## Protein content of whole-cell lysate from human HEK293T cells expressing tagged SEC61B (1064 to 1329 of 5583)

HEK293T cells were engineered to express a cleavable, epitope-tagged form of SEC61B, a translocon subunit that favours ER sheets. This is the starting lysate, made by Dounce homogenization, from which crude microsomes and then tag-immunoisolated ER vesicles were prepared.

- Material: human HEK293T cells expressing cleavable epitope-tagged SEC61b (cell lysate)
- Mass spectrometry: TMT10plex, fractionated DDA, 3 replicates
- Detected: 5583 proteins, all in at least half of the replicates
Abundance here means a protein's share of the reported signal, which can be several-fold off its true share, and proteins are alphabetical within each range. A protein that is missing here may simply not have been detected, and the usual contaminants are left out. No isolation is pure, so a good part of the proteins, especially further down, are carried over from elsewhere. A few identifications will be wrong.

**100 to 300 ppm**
- ACAD11 [Q709F0]
- ACAT2 [Q9BWD1]
- ACTR2 [P61160]
- ADO [Q96SZ5]
- AGL [P35573]
- AHSA1 [O95433]
- AKR1B1 [P15121]
- AP2M1 [Q96CW1]
- AP3D1 [O14617]
- API5 [Q9BZZ5]
- APRT [P07741]
- ARMC1 [Q9NVT9]
- ARPC4 [P59998]
- ASPH [Q12797]
- ATL1 [Q8WXF7]
- ATP2B1 [P20020]
- ATP6V0A1 [Q93050]
- ATP6V0D1 [P61421]
- ATP6V1B2 [P21281]
- BANF1 [O75531]
- BIRC6 [Q9NR09]
- BMS1 [Q14692]
- BPTF [Q12830]
- BROX [Q5VW32]
- BUD13 [Q9BRD0]
- BZW2 [Q9Y6E2]
- C2CD5 [Q86YS7]
- CALU [O43852]
- CAND2 [O75155]
- CAPN7 [Q9Y6W3]
- CBX5 [P45973]
- CCT6B [Q92526]
- CDC37 [Q16543]
- CDC73 [Q6P1J9]
- CENPE [Q02224]
- CHORDC1 [Q9UHD1]
- CKS2 [P33552]
- CLCC1 [Q96S66]
- CLINT1 [Q14677]
- CMTR1 [Q8N1G2]
- COPS3 [Q9UNS2]
- COPS4 [Q9BT78]
- CORO1C [Q9ULV4]
- CPD [O75976]
- CPSF1 [Q10570]
- CPSF7 [Q8N684]
- CRYZ [Q08257]
- CSNK1E [P49674]
- CSNK2A2 [P19784]
- CSTF2 [P33240]
- CSTF2T [Q9H0L4]
- CUL5 [Q93034]
- CYB5B [O43169]
- CYC1 [P08574]
- DDX47 [Q9H0S4]
- DHX8 [Q14562]
- DICER1 [Q9UPY3]
- DIDO1 [Q9BTC0]
- DLST [P36957]
- DNAJA2 [O60884]
- DNAJB12 [Q9NXW2]
- ECH1 [Q13011]
- ECI2 [O75521]
- EIF2AK2 [P19525]
- EIF3E [P60228]
- EIF3K [Q9UBQ5]
- ELOB [Q15370]
- ELP1 [O95163]
- EMC1 [Q8N766]
- EMC10 [Q5UCC4]
- EMG1 [Q92979]
- EP300 [Q09472]
- ERLIN1 [O75477]
- ERO1A [Q96HE7]
- ERP44 [Q9BS26]
- ESF1 [Q9H501]
- FHL3 [Q13643]
- FKRP [Q9H9S5]
- GBE1 [Q04446]
- GBF1 [Q92538]
- GCC2 [Q8IWJ2]
- GEMIN5 [Q8TEQ6]
- GLG1 [Q92896]
- GLRX3 [O76003]
- GNAI2 [P04899]
- GNAI3 [P08754]
- GOLGA5 [Q8TBA6]
- GPHN [Q9NQX3]
- GSTP1 [P09211]
- GTF3C3 [Q9Y5Q9]
- GTPBP1 [O00178]
- GYS1 [P13807]
- HACD3 [Q9P035]
- HARS2 [P49590]
- HCCS [P53701]
- HERC2 [O95714]
- HMGCS1 [Q01581]
- HTT [P42858]
- IDH1 [O75874]
- INF2 [Q27J81]
- ITPR1 [Q14643]
- KIN [O60870]
- KLC2 [Q9H0B6]
- LAS1L [Q9Y4W2]
- LCLAT1 [Q6UWP7]
- LTV1 [Q96GA3]
- MACROH2A2 [Q9P0M6]
- MAPK1 [P28482]
- METAP2 [P50579]
- METTL13 [Q8N6R0]
- MIA2 [Q96PC5]
- MICAL3 [Q7RTP6]
- MLEC [Q14165]
- MRI1 [Q9BV20]
- MRPL1 [Q9BYD6]
- MRPL3 [P09001]
- MRPS22 [P82650]
- MRRF [Q96E11]
- MTA3 [Q9BTC8]
- MTAP [Q13126]
- MYCBP2 [O75592]
- MYH16 [Q9H6N6]
- MYO18A [Q92614]
- NACA [E9PAV3]
- NAP1L4 [Q99733]
- NEMF [O60524]
- NFKBIL1 [Q9UBC1]
- NIFK [Q9BYG3]
- NIP7 [Q9Y221]
- NOL10 [Q9BSC4]
- NOL11 [Q9H8H0]
- NOL6 [Q9H6R4]
- NRDC [O43847]
- NSA2 [O95478]
- NUDT19 [A8MXV4]
- NUDT21 [O43809]
- NUP188 [Q5SRE5]
- NUP50 [Q9UKX7]
- NVL [O15381]
- OGT [O15294]
- PALS2 [Q9NZW5]
- PCYOX1 [Q9UHG3]
- PDS5A [Q29RF7]
- PDS5B [Q9NTI5]
- PFAS [O15067]
- PGAM4 [Q8N0Y7]
- PGAM5 [Q96HS1]
- PHF3 [Q92576]
- PHF6 [Q8IWS0]
- PICALM [Q13492]
- PLAA [Q9Y263]
- PLCG1 [P19174]
- PMPCB [O75439]
- PNPT1 [Q8TCS8]
- POLR2H [P52434]
- POP1 [Q99575]
- PPIG [Q13427]
- PPIH [O43447]
- PPIL4 [Q8WUA2]
- PPP1CB [P62140]
- PPP1R12A [O14974]
- PPP1R9B [Q96SB3]
- PPP2CB [P62714]
- PPP4C [P60510]
- PRPF31 [Q8WWY3]
- PRPF39 [Q86UA1]
- PRPF40A [O75400]
- PSIP1 [O75475]
- PSMD14 [O00487]
- PSMD6 [Q15008]
- PTMA [P06454]
- PUM3 [Q15397]
- PWP2 [Q15269]
- RAB13 [P51153]
- RAD23B [P54727]
- RAI14 [Q9P0K7]
- RALA [P11233]
- RBBP6 [Q7Z6E9]
- RBM12B [Q8IXT5]
- RBM15 [Q96T37]
- RBM17 [Q96I25]
- RBM8A [Q9Y5S9]
- RCN2 [Q14257]
- RNF213 [Q63HN8]
- RNPEP [Q9H4A4]
- ROCK1 [Q13464]
- RPL10 [P27635]
- RPL7L1 [Q6DKI1]
- RPRD2 [Q5VT52]
- RPS15A [P62244]
- RPS26 [P62854]
- RRP1B [Q14684]
- SAE1 [Q9UBE0]
- SAMD4B [Q5PRF9]
- SCAF4 [O95104]
- SCARB2 [Q14108]
- SCRIB [Q14160]
- SEC61A1 [P61619]
- SEC63 [Q9UGP8]
- SEPTIN6 [Q14141]
- SEPTIN9 [Q9UHD8]
- SH3GL1 [Q99961]
- SHTN1 [A0MZ66]
- SIN3A [Q96ST3]
- SLC16A1 [P53985]
- SLMAP [Q14BN4]
- SMARCC2 [Q8TAQ2]
- SNRNP40 [Q96DI7]
- SNRPD2 [P62316]
- SRSF11 [Q05519]
- SRSF12 [Q8WXF0]
- STAU1 [O95793]
- STMN1 [P16949]
- STRBP [Q96SI9]
- STXBP2 [Q15833]
- SUGP2 [Q8IX01]
- SUMO1 [P63165]
- SUPT5H [O00267]
- SYMPK [Q92797]
- TAF15 [Q92804]
- TASOR [Q9UK61]
- TELO2 [Q9Y4R8]
- TFAM [Q00059]
- TMED7 [Q9Y3B3]
- TMEM109 [Q9BVC6]
- TMEM43 [Q9BTV4]
- TOR1AIP2 [Q8NFQ8]
- TRIP10 [Q15642]
- TRMT10C [Q7L0Y3]
- TSFM [P43897]
- TUT4 [Q5TAX3]
- TXNDC5 [Q8NBS9]
- UBA6 [A0AVT1]
- UMPS [P11172]
- UPF3B [Q9BZI7]
- USP10 [Q14694]
- UTP11 [Q9Y3A2]
- UTP3 [Q9NQZ2]
- VAPB [O95292]
- WASHC2A [Q641Q2]
- WASHC2C [Q9Y4E1]
- WDR18 [Q9BV38]
- XRN2 [Q9H0D6]
- YBX3 [P16989]
- YEATS4 [O95619]
- YKT6 [O15498]
- YTHDF1 [Q9BYJ9]
- ZC3H14 [Q6PJT7]
- ZC3HAV1 [Q7Z2W4]
- ZFC3H1 [O60293]
- ZFHX4 [Q86UP3]
- ZFP62 [Q8NB50]
- ZNF132 [P52740]
- ZNF184 [Q99676]
- ZNF189 [O75820]
- ZNF254 [O75437]
- ZNF397 [Q8NF99]
- ZNF449 [Q6P9G9]
- ZNF624 [Q9P2J8]
- ZNF714 [Q96N38]
- ZNF721 [Q8TF20]
- ZNF761 [Q86XN6]
- ZNF845 [Q96IR2]
- ZNF92 [Q03936]
- ZSCAN21 [Q9Y5A6]
- ZSCAN29 [Q8IWY8]